## Uncharacterized transporter YutK (yutK), Bacillus subtilis

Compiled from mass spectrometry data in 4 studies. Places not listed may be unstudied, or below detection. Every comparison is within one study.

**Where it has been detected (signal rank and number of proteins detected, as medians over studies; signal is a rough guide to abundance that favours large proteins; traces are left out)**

cultured cells — no. 680 of 1800 (3 studies, 470 to 1200)

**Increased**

Bacillus subtilis 168 cells grown in LB; ymcA deletion vs wild type, late exponential phase: 2.9× (n=4)

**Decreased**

Bacillus subtilis PY79 wild-type cells; 3% ethanol (60 min) vs untreated: quantified only in WT untreated (n=3)
Bacillus subtilis PY79 cells with clean deletion of rsbRA-rsbS and all other stressosome components; 3% ethanol (60 min) vs untreated, in stressosome deletion strain: 2.6× (n=3)
Bacillus subtilis PY79 cells with stop codons in rsbRA and rsbS and deletion of other stressosome components; 3% ethanol (60 min) vs untreated, in rsbRA/rsbS stop-codon strain: quantified only in Stop untreated (n=3)
Bacillus subtilis cultures grown in LB medium at 37 °C; 60 min at 54 °C vs before heat shock, wild type: 3.7× (n=3)
Bacillus subtilis cultures grown in LB medium at 37 °C; 60 min at 54 °C vs before heat shock, ymcA deletion: 2.7× (n=3)
pellicle biofilm of Bacillus subtilis NCIB 3610; 20 h vs 8 h of biofilm growth: 3.7× (n=3)
pellicle biofilm of Bacillus subtilis NCIB 3610; 32 h vs 8 h of biofilm growth: 2.2× (n=3)